# Endoplasmin (HSP90B1) in Equus caballus [A0A3Q2H7V7]

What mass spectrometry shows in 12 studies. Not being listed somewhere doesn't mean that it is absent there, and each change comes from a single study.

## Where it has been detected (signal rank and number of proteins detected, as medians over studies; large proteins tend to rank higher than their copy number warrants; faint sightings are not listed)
myofibroblasts [no. 28 of 3200 (1 study)]
yolk sac fluid [no. 27 of 660 (1 study)]
superficial digital flexor tendon [no. 96 of 4600 (1 study)]
common digital extensor tendon [no. 100 of 3800 (1 study)]
deep digital flexor tendon [no. 120 of 3900 (1 study)]
articular cartilage [no. 120 of 3000 (1 study)]
endometrium [no. 110 of 2000 (1 study)]
right ventricle [no. 200 of 4600 (1 study)]
dental pulp [no. 140 of 880 (1 study)]
seminal plasma [no. 120 of 550 (1 study)]
right atrium [no. 500 of 3900 (2 studies, 140 to 850)]
left ventricle [no. 500 of 3600 (2 studies, 160 to 840)]
left atrium [no. 470 of 3100 (3 studies, 190 to 700)]
uterine fluid [no. 170 of 360 (1 study)]

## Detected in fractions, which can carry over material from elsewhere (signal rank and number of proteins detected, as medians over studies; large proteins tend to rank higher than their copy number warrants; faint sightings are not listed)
myofibroblasts, culture medium [no. 88 of 610 (1 study)]
superficial digital flexor tendon, interfascicular matrix [no. 69 of 370 (1 study)]
blood plasma, depleted of abundant proteins [no. 180 of 930 (1 study)]
co-culture, culture medium [no. 160 of 600 (1 study)]